**Oxidoreductase (NCU00260), Neurospora crassa**

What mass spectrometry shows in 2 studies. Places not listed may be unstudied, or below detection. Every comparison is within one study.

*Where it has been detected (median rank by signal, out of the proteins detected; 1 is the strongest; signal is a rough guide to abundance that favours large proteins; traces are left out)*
- mycelium — rank 580 of 3600 (1 study)
- cultured cells — rank 1200 of 3600 (1 study)
- conidia — rank 1600 of 3600 (1 study)